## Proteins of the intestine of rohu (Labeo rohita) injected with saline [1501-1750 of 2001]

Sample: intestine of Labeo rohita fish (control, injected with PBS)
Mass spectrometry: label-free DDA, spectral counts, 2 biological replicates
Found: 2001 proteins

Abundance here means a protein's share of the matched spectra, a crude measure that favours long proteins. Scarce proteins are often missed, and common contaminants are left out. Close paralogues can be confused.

| Rank | Symbol | Protein | Share (ppm) | Detected in |
| --- | --- | --- | --- | --- |
| 1501 | ROHU_030876 | Pro convertase subtilisin kexin type 1 like | 130 | 2/2 |
| 1502 | ROHU_032414 | Guanine nucleotide-binding protein subunit gamma | 130 | 2/2 |
| 1503 | ROHU_021393 | Pro-interleukin-16 | 130 | 2/2 |
| 1504 | H4Q32_006418 | Protein S100 | 130 | 2/2 |
| 1505 | ROHU_016213 | Isocitrate dehydrogenase | 130 | 2/2 |
| 1506 | ROHU_004154 | Fructose-1,6-bisphosphatase 1 | 130 | 2/2 |
| 1507 | ROHU_014272 | small monomeric GTPase | 130 | 2/2 |
| 1508 | ROHU_013677 | Steryl-sulfatase isoform X1 | 130 | 2/2 |
| 1509 | H4Q32_008982 | Core histone macro-H2A | 130 | 2/2 |
| 1510 | H4Q32_018181 | NLR family CARD domain-containing protein 3 | 130 | 2/2 |
| 1511 | H4Q32_003133 | Non-POU domain-containing octamer-binding protein | 130 | 2/2 |
| 1512 | ROHU_022662 | Far upstream element-binding 3-like isoform X1 | 130 | 2/2 |
| 1513 | ROHU_010447 | Serine/threonine-protein phosphatase | 130 | 2/2 |
| 1514 | H4Q32_000770 | non-specific serine/threonine protein kinase | 130 | 2/2 |
| 1515 | H4Q32_013531 | Cytochrome c oxidase subunit 5A, mitochondrial | 130 | 2/2 |
| 1516 | H4Q32_000059 | Intestinal-type alkaline phosphatase | 130 | 2/2 |
| 1517 | H4Q32_021137 | Heterogeneous nuclear ribonucleoprotein A/B | 130 | 2/2 |
| 1518 | H4Q32_018378 | UDP-glucuronosyltransferase 2A1 | 130 | 2/2 |
| 1519 | H4Q32_003669 | Choline-phosphate cytidylyltransferase A | 130 | 2/2 |
| 1520 | H4Q32_009979 | cAMP-dependent protein kinase type I-alpha regulatory subunit | 130 | 2/2 |
| 1521 | H4Q32_018520 | Carboxypeptidase A2 | 130 | 2/2 |
| 1522 | H4Q32_027400 | Interferon-inducible GTPase 5 | 130 | 2/2 |
| 1523 | ROHU_001543 | Epidermal differentiation-specific-like protein | 130 | 2/2 |
| 1524 | ROHU_014995 | ATP-binding cassette sub-family E member 1 | 130 | 2/2 |
| 1525 | ROHU_022404 | calcium/calmodulin-dependent protein kinase | 130 | 2/2 |
| 1526 | ROHU_015662 | 2-hydroxyacyl-CoA lyase 1 | 130 | 2/2 |
| 1527 | ROHU_015963 | Nicalin | 130 | 2/2 |
| 1528 | ROHU_016225 | Vacuolar protein sorting-associated protein 29 | 130 | 2/2 |
| 1529 | ROHU_030432 | von Willebrand factor A domain-containing 5A-like protein | 130 | 2/2 |
| 1530 | ROHU_016711 | AP-1 complex subunit gamma | 130 | 2/2 |
| 1531 | H4Q32_019733 | 26S proteasome non-ATPase regulatory subunit 5 | 130 | 2/2 |
| 1532 | H4Q32_004274 | TLDc domain-containing protein | 130 | 2/2 |
| 1533 | H4Q32_003086 | E3 ubiquitin-protein ligase TRIM39 | 130 | 2/2 |
| 1534 | H4Q32_001724 | Fatty-acid amide hydrolase 2-B | 130 | 2/2 |
| 1535 | H4Q32_007651 | Signal recognition particle 19 kDa protein | 130 | 2/2 |
| 1536 | H4Q32_004390 | Cytochrome P450 7B1 | 130 | 2/2 |
| 1537 | H4Q32_004382 | Guanylate-binding protein 1 | 130 | 2/2 |
| 1538 | H4Q32_006959 | Eukaryotic translation initiation factor 2 subunit 2 | 130 | 2/2 |
| 1539 | H4Q32_008508 | NACHT, LRR and PYD domains-containing protein 1b allele 1 | 130 | 2/2 |
| 1540 | H4Q32_022584 | NADH dehydrogenase [ubiquinone] 1 alpha subcomplex subunit 8 | 130 | 2/2 |
| 1541 | H4Q32_022560 | COP9 signalosome complex subunit 4 | 130 | 2/2 |
| 1542 | H4Q32_023311 | Alpha-mannosidase | 130 | 2/2 |
| 1543 | H4Q32_016412 | Serine/arginine-rich splicing factor 2 | 130 | 2/2 |
| 1544 | H4Q32_021080 | Annexin | 130 | 2/2 |
| 1545 | H4Q32_004822 | U2 small nuclear ribonucleoprotein B | 130 | 2/2 |
| 1546 | H4Q32_021280 | C-terminal-binding protein 1 | 130 | 2/2 |
| 1547 | H4Q32_024367 | Acid sphingomyelinase-like phosphodiesterase | 130 | 2/2 |
| 1548 | H4Q32_017935 | Tapasin-related protein | 130 | 2/2 |
| 1549 | H4Q32_017371 | Unconventional myosin-Ie | 130 | 2/2 |
| 1550 | ROHU_031564 | Dihydropyrimidinase-related protein 2 | 130 | 2/2 |
| 1551 | H4Q32_004968 | CDGSH iron-sulfur domain-containing protein 2 | 130 | 2/2 |
| 1552 | H4Q32_028713 | Galectin-9 | 130 | 2/2 |
| 1553 | ROHU_022033 | Hydroperoxy icosatetraenoate dehydratase | 130 | 2/2 |
| 1554 | ROHU_016765 | Four and a half LIM domains 3-like protein | 130 | 2/2 |
| 1555 | ROHU_009148 | Neuronal-specific septin-3-like isoform X2 | 130 | 2/2 |
| 1556 | H4Q32_006803 | NADH dehydrogenase [ubiquinone] 1 alpha subcomplex subunit 7 | 130 | 2/2 |
| 1557 | H4Q32_010157 | Progranulin | 130 | 2/2 |
| 1558 | H4Q32_013852 | Aspartate aminotransferase, mitochondrial | 130 | 2/2 |
| 1559 | ROHU_036145 | NADH dehydrogenase [ubiquinone] iron-sulfur protein 7, mitochondrial | 130 | 2/2 |
| 1560 | ROHU_018363 | Small nuclear ribonucleo-associated s B and B | 130 | 2/2 |
| 1561 | ROHU_017680 | Bone morphogenetic 7-like isoform X1 | 130 | 2/2 |
| 1562 | UNG | Uracil-DNA glycosylase | 130 | 2/2 |
| 1563 | H4Q32_030591 | dynamin GTPase | 130 | 2/2 |
| 1564 | ROHU_006692 | Deoxyribonuclease TATDN1 | 130 | 2/2 |
| 1565 | ROHU_015831 | Periplakin isoform X1 | 130 | 2/2 |
| 1566 | ROHU_023493 | Large ribosomal subunit protein eL22 | 130 | 2/2 |
| 1567 | ROHU_023329 | Surfeit locus 4 | 130 | 2/2 |
| 1568 | H4Q32_022535 | S-adenosylmethionine synthase | 130 | 2/2 |
| 1569 | ROHU_013703 | Transmembrane 9 superfamily member | 130 | 2/2 |
| 1570 | ROHU_011739 | DDI1-like protein | 130 | 2/2 |
| 1571 | ROHU_034152 | Methylmalonyl-CoA epimerase, mitochondrial | 130 | 2/2 |
| 1572 | ROHU_033580 | NADH dehydrogenase [ubiquinone] 1 alpha subcomplex subunit 12 | 130 | 2/2 |
| 1573 | ROHU_012219 | Adenylosuccinate synthetase | 130 | 2/2 |
| 1574 | ROHU_019089 | Heat shock 70 kDa 4-like protein | 130 | 2/2 |
| 1575 | H4Q32_023342 | Large ribosomal subunit protein eL22 | 130 | 2/2 |
| 1576 | ROHU_032309 | Xaa-Pro aminopeptidase 2 | 130 | 2/2 |
| 1577 | H4Q32_016261 | Catechol O-methyltransferase domain-containing protein 1 | 130 | 2/2 |
| 1578 | ROHU_015478 | Receptor expression-enhancing protein | 130 | 2/2 |
| 1579 | ROHU_015337 | E3 ubiquitin-ligase TRIM32 | 130 | 2/2 |
| 1580 | ROHU_003735 | Adenylate kinase 3 | 130 | 2/2 |
| 1581 | ROHU_000666 | Uncharacterized protein | 130 | 2/2 |
| 1582 | H4Q32_029001 | Caspase-6 | 130 | 2/2 |
| 1583 | H4Q32_027335 | Calmegin | 130 | 2/2 |
| 1584 | H4Q32_015543 | Serine--tRNA ligase, cytoplasmic | 130 | 2/2 |
| 1585 | H4Q32_015531 | Cap-specific mRNA (nucleoside-2'-O-)-methyltransferase 1 | 130 | 2/2 |
| 1586 | H4Q32_008388 | ubiquitinyl hydrolase 1 | 130 | 2/2 |
| 1587 | H4Q32_019496 | ATP synthase F(0) complex subunit e, mitochondrial | 130 | 2/2 |
| 1588 | H4Q32_000707 | Erythroid membrane-associated protein | 130 | 2/2 |
| 1589 | H4Q32_017646 | Double-stranded RNA-specific adenosine deaminase | 130 | 2/2 |
| 1590 | H4Q32_015081 | Protein unc-93 homolog A | 130 | 2/2 |
| 1591 | H4Q32_011236 | UMP-CMP kinase 2, mitochondrial | 130 | 2/2 |
| 1592 | H4Q32_020805 | Prefoldin subunit 6 | 130 | 2/2 |
| 1593 | ROHU_027265 | Translocation protein SEC63 homolog | 130 | 2/2 |
| 1594 | H4Q32_008940 | Cytochrome c oxidase subunit 7A-related protein, mitochondrial | 130 | 2/2 |
| 1595 | ROHU_033129 | 26S proteasome non-ATPase regulatory subunit 4 | 130 | 2/2 |
| 1596 | ROHU_026461 | Synembryn | 130 | 2/2 |
| 1597 | ROHU_024903 | AP-3 complex subunit delta-1-like isoform X1 | 130 | 2/2 |
| 1598 | ROHU_022533 | Diacylglycerol kinase | 130 | 2/2 |
| 1599 | ROHU_013675 | Pseudouridine-5'-phosphatase | 130 | 2/2 |
| 1600 | ROHU_026449 | Early endosome antigen 1-like protein | 130 | 2/2 |
| 1601 | ROHU_023328 | PR domain zinc finger protein 12 | 130 | 2/2 |
| 1602 | H4Q32_020789 | Sorbin and SH3 domain-containing protein 2 | 130 | 2/2 |
| 1603 | ROHU_020366 | V-type proton ATPase subunit S1-like protein | 130 | 2/2 |
| 1604 | ROHU_025863 | Cofilin-2 | 130 | 2/2 |
| 1605 | ROHU_022121 | Vitelline membrane outer layer 1-like protein | 130 | 2/2 |
| 1606 | ROHU_005515 | Cytochrome b-c1 complex subunit 8 | 130 | 2/2 |
| 1607 | ROHU_026520 | Peroxiredoxin-6 | 130 | 2/2 |
| 1608 | ROHU_020608 | Z-dependent protease inhibitor-like protein | 130 | 2/2 |
| 1609 | ROHU_021385 | 5-formyltetrahydrofolate cyclo-ligase | 130 | 2/2 |
| 1610 | ROHU_021899 | Echinoderm microtubule-associated-like 4 isoform X2 | 130 | 2/2 |
| 1611 | ROHU_027150 | N(G),N(G)-dimethylarginine dimethylaminohydrolase 2-like protein | 130 | 2/2 |
| 1612 | ROHU_018676 | DnaJ homolog subfamily B member 11 | 130 | 2/2 |
| 1613 | ROHU_024324 | Ras-related Rap-1b | 130 | 2/2 |
| 1614 | ROHU_017043 | Sorting nexin-4 | 130 | 2/2 |
| 1615 | ROHU_025109 | Casein kinase II subunit beta | 130 | 2/2 |
| 1616 | ROHU_023652 | VIP36 | 130 | 2/2 |
| 1617 | ROHU_028774 | Desmoplakin-like protein | 130 | 2/2 |
| 1618 | ROHU_010853 | Calcineurin subunit B type 1 isoform X1 | 130 | 2/2 |
| 1619 | ROHU_027755 | Phosphoribosyl pyrophosphate synthase-associated protein 2 | 130 | 2/2 |
| 1620 | ROHU_026691 | BolA-like protein 3 | 130 | 2/2 |
| 1621 | ROHU_033367 | signal peptidase I | 130 | 2/2 |
| 1622 | ROHU_013509 | ATP synthase subunit mitochondrial-like protein | 130 | 2/2 |
| 1623 | ROHU_008204 | X-ray repair cross-complementing 5 | 130 | 2/2 |
| 1624 | ROHU_033127 | Neurocalcin-delta | 130 | 2/2 |
| 1625 | ROHU_012029 | Ependymin-like protein | 130 | 2/2 |
| 1626 | ROHU_009187 | AP complex subunit sigma | 130 | 2/2 |
| 1627 | ROHU_030956 | Nuclear protein localization protein 4 homolog | 130 | 2/2 |
| 1628 | ROHU_032068 | Spectrin beta non-erythrocytic 1-like protein | 130 | 2/2 |
| 1629 | ASNA1 | Bestrophin-2-like protein | 130 | 2/2 |
| 1630 | ROHU_010495 | AP-3 complex subunit beta-1-like protein | 130 | 2/2 |
| 1631 | ROHU_011053 | Calcineurin B homologous 1 | 130 | 2/2 |
| 1632 | ROHU_006447 | Phosphatidylinositol transfer protein alpha isoform | 120 | 2/2 |
| 1633 | ROHU_032332 | ADP ATP translocase 2 | 120 | 2/2 |
| 1634 | ROHU_028886 | Synaptogyrin | 120 | 2/2 |
| 1635 | ROHU_030649 | Cofilin-2-like protein | 120 | 2/2 |
| 1636 | ROHU_007238 | Myosin-9 isoform X1 | 120 | 2/2 |
| 1637 | ROHU_005482 | Transmembrane emp24 domain-containing 6-like protein | 120 | 2/2 |
| 1638 | H4Q32_013921 | Signal peptidase complex catalytic subunit SEC11A | 120 | 2/2 |
| 1639 | ROHU_036511 | Non-muscle caldesmon-like isoform X1 | 120 | 2/2 |
| 1640 | H4Q32_002846 | Fructose-1,6-bisphosphatase 1 | 120 | 2/2 |
| 1641 | ROHU_031109 | Cytochrome P450 2J6-like protein | 120 | 2/2 |
| 1642 | H4Q32_011062 | Chloride intracellular channel protein | 120 | 2/2 |
| 1643 | H4Q32_019824 | Regulator of microtubule dynamics protein 1 | 120 | 2/2 |
| 1644 | ROHU_007922 | Diacylglycerol kinase | 120 | 2/2 |
| 1645 | ROHU_007645 | Opsin-5 | 120 | 2/2 |
| 1646 | ROHU_007885 | Programmed cell death protein 5 | 120 | 2/2 |
| 1647 | A0A498MN38 | Ceramide transfer protein | 120 | 2/2 |
| 1648 | ROHU_022795 | Tyrosine-protein kinase | 120 | 2/2 |
| 1649 | ROHU_020774 | thiopurine S-methyltransferase | 120 | 2/2 |
| 1650 | ROHU_005776 | L-xylulose reductase | 120 | 2/2 |
| 1651 | ROHU_004371 | Eukaryotic translation initiation factor 3 subunit M | 120 | 2/2 |
| 1652 | ROHU_017313 | MICOS complex subunit MIC13 | 120 | 2/2 |
| 1653 | ROHU_004226 | E3 ubiquitin-ligase TRIM39-like protein | 120 | 2/2 |
| 1654 | H4Q32_018702 | N-acylneuraminate cytidylyltransferase B | 120 | 2/2 |
| 1655 | H4Q32_000557 | Mitochondrial import inner membrane translocase subunit | 120 | 2/2 |
| 1656 | ROHU_026655 | Voltage-dependent calcium channel subunit alpha-2 delta-1-like isoform X1 | 120 | 2/2 |
| 1657 | H4Q32_018910 | 15-hydroxyprostaglandin dehydrogenase | 120 | 2/2 |
| 1658 | H4Q32_019699 | Collagen alpha-1(V) chain | 120 | 2/2 |
| 1659 | H4Q32_019816 | Lysosome membrane protein 2 | 120 | 2/2 |
| 1660 | H4Q32_013609 | Lipase maturation factor | 120 | 2/2 |
| 1661 | H4Q32_014266 | Alpha-soluble NSF attachment protein | 120 | 2/2 |
| 1662 | H4Q32_010713 | Cell division cycle 5-like protein | 120 | 2/2 |
| 1663 | H4Q32_030339 | Calmegin | 120 | 2/2 |
| 1664 | H4Q32_007405 | Calcium load-activated calcium channel | 120 | 2/2 |
| 1665 | H4Q32_003176 | Squamous cell carcinoma antigen recognized by T-cells 3 | 120 | 2/2 |
| 1666 | H4Q32_021892 | adenosine deaminase | 120 | 2/2 |
| 1667 | H4Q32_003984 | Protein Niban 1 | 120 | 2/2 |
| 1668 | ROHU_009178 | Serine threonine-kinase Nek5-like isoform X1 | 120 | 2/2 |
| 1669 | ROHU_010411 | Protein transport protein Sec31A | 120 | 2/2 |
| 1670 | H4Q32_005541 | Lysosomal alpha-glucosidase | 120 | 2/2 |
| 1671 | H4Q32_001900 | Aminopeptidase N | 120 | 2/2 |
| 1672 | ROHU_014890 | 40S ribosomal protein S8 | 120 | 2/2 |
| 1673 | ROHU_035372 | UDP-glucuronosyltransferase 2C1-like isoform X1 | 120 | 2/2 |
| 1674 | ROHU_016826 | Protein disulfide-isomerase | 120 | 2/2 |
| 1675 | ROHU_033837 | Caspase-3 | 120 | 2/2 |
| 1676 | ROHU_030691 | 5'-AMP-activated protein kinase catalytic subunit alpha-1 | 120 | 2/2 |
| 1677 | ROHU_022963 | Sarcolemmal membrane-associated-like isoform X1 | 120 | 2/2 |
| 1678 | ROHU_022573 | Multifunctional fusion protein | 120 | 2/2 |
| 1679 | H4Q32_024888 | Neural cell adhesion molecule L1 | 120 | 2/2 |
| 1680 | H4Q32_017376 | Elongator complex protein 6 | 120 | 2/2 |
| 1681 | H4Q32_016561 | Sex hormone-binding globulin | 120 | 2/2 |
| 1682 | H4Q32_023704 | Small glutamine-rich tetratricopeptide repeat-containing protein alpha | 120 | 2/2 |
| 1683 | H4Q32_004956 | Mannosyl-oligosaccharide glucosidase | 120 | 2/2 |
| 1684 | ROHU_037365 | Niban 1 | 120 | 2/2 |
| 1685 | ROHU_001385 | Alpha-2-macroglobulin-like protein | 120 | 2/2 |
| 1686 | H4Q32_027736 | RNA helicase | 120 | 2/2 |
| 1687 | H4Q32_011757 | Myosin-10 | 120 | 2/2 |
| 1688 | ROHU_020113 | Guanine nucleotide-binding protein G(s) subunit alpha | 120 | 2/2 |
| 1689 | H4Q32_015258 | peptidylprolyl isomerase | 120 | 2/2 |
| 1690 | H4Q32_011085 | Membrane-associated progesterone receptor component 2 | 120 | 2/2 |
| 1691 | ROHU_011889 | Bleomycin hydrolase | 120 | 2/2 |
| 1692 | ROHU_032222 | DNA repair protein SWI5 homolog | 120 | 2/2 |
| 1693 | ROHU_007317 | Phosphoinositide phospholipase C | 120 | 2/2 |
| 1694 | ROHU_035320 | Influenza virus NS1A-binding-like protein | 120 | 2/2 |
| 1695 | ROHU_014246 | Thimet oligopeptidase | 120 | 2/2 |
| 1696 | H4Q32_004402 | Extended synaptotagmin-2 | 120 | 2/2 |
| 1697 | H4Q32_006252 | Proteasome subunit beta | 120 | 2/2 |
| 1698 | ROHU_005564 | EH domain-containing protein 1 | 120 | 1/2 |
| 1699 | H4Q32_030410 | NLR family CARD domain-containing protein 3 | 120 | 1/2 |
| 1700 | ROHU_032303 | Chloride intracellular channel protein | 120 | 1/2 |
| 1701 | ROHU_028140 | Endonuclease 8-like 1 | 120 | 1/2 |
| 1702 | ROHU_025860 | Protein transport protein SEC23 | 120 | 1/2 |
| 1703 | ROHU_021589 | Nck-associated protein 1 | 120 | 1/2 |
| 1704 | H4Q32_005708 | Proteasome subunit beta type-7 | 120 | 1/2 |
| 1705 | ROHU_020726 | Proteasome subunit beta | 120 | 1/2 |
| 1706 | ROHU_002324 | Inhibitor of nuclear factor kappa-B kinase subunit alpha | 120 | 1/2 |
| 1707 | H4Q32_027423 | Coronin | 110 | 1/2 |
| 1708 | H4Q32_009908 | Developmentally-regulated GTP-binding protein 2 | 99 | 2/2 |
| 1709 | H4Q32_010102 | U1 small nuclear ribonucleoprotein 70 kDa | 99 | 2/2 |
| 1710 | H4Q32_007490 | 28S ribosomal protein S36, mitochondrial | 99 | 2/2 |
| 1711 | ROHU_009206 | Nucleosome assembly 1-like 4 isoform X1 | 99 | 2/2 |
| 1712 | H4Q32_024027 | Ig-like domain-containing protein | 99 | 2/2 |
| 1713 | ROHU_029813 | CUB and zona pellucida-like domain-containing 1 | 99 | 2/2 |
| 1714 | H4Q32_021620 | Serine/threonine-protein phosphatase 6 regulatory subunit 2 | 99 | 2/2 |
| 1715 | ROHU_004980 | Golgi-associated plant pathogenesis-related protein 1 | 99 | 2/2 |
| 1716 | H4Q32_000630 | Ribonuclease inhibitor | 99 | 2/2 |
| 1717 | H4Q32_003403 | Serrate RNA effector molecule homolog | 99 | 2/2 |
| 1718 | ROHU_006118 | Methylcrotonoyl-CoA carboxylase subunit alpha, mitochondrial | 99 | 2/2 |
| 1719 | H4Q32_002963 | Mitochondrial import inner membrane translocase subunit | 99 | 2/2 |
| 1720 | H4Q32_012461 | cathepsin X | 99 | 2/2 |
| 1721 | ROHU_029942 | Eukaryotic translation initiation factor 4H | 99 | 2/2 |
| 1722 | ROHU_006770 | Scinderin | 99 | 2/2 |
| 1723 | H4Q32_009985 | Carboxypeptidase | 99 | 2/2 |
| 1724 | H4Q32_008988 | Ferroptosis suppressor protein 1 | 99 | 2/2 |
| 1725 | H4Q32_021955 | Cytochrome P450 2J4 | 99 | 2/2 |
| 1726 | ROHU_018643 | Mitochondrial pyruvate carrier | 99 | 2/2 |
| 1727 | H4Q32_022036 | Ras-related protein rab7 | 99 | 2/2 |
| 1728 | ROHU_000954 | Nuclear 1-like protein | 99 | 2/2 |
| 1729 | ROHU_026395 | small monomeric GTPase | 99 | 2/2 |
| 1730 | H4Q32_023376 | Complex I assembly factor ACAD9, mitochondrial | 99 | 2/2 |
| 1731 | H4Q32_024823 | DLA class II histocompatibility antigen, DR-1 beta chain | 99 | 2/2 |
| 1732 | H4Q32_026627 | Ubiquitin-conjugating enzyme E2 variant 1 | 99 | 2/2 |
| 1733 | ROHU_003202 | ATPase inhibitor, mitochondrial | 99 | 2/2 |
| 1734 | ROHU_005133 | Fructose-bisphosphate aldolase | 99 | 2/2 |
| 1735 | ROHU_022802 | Troponin cardiac muscle isoforms-like protein | 99 | 2/2 |
| 1736 | H4Q32_020279 | Translocating chain-associated membrane protein 1-like 1 | 99 | 2/2 |
| 1737 | W8PGK7 | Complement C3 | 99 | 2/2 |
| 1738 | ROHU_001465 | small monomeric GTPase | 99 | 2/2 |
| 1739 | H4Q32_003840 | Vitamin K-dependent protein C | 99 | 2/2 |
| 1740 | ROHU_022101 | Dynein heavy chain axonemal-like protein | 99 | 2/2 |
| 1741 | H4Q32_015813 | Dolichol-phosphate mannosyltransferase subunit 1 | 99 | 2/2 |
| 1742 | H4Q32_003710 | Guanine nucleotide-binding protein subunit gamma | 99 | 2/2 |
| 1743 | H4Q32_006179 | peptidylprolyl isomerase | 99 | 2/2 |
| 1744 | H4Q32_006142 | Acyl-CoA dehydrogenase 6 | 99 | 2/2 |
| 1745 | H4Q32_017524 | DC-STAMP domain-containing protein 2 | 99 | 2/2 |
| 1746 | H4Q32_027748 | Ran GTPase-activating protein 1 | 99 | 2/2 |
| 1747 | ROHU_023267 | Vascular cell adhesion 1-like protein | 99 | 2/2 |
| 1748 | ROHU_024453 | Calmodulin-like protein 4 | 99 | 2/2 |
| 1749 | ROHU_020678 | Sodium calcium exchanger 1-like isoform X1 | 99 | 2/2 |
| 1750 | ROHU_022924 | Elongation factor 2 | 99 | 2/2 |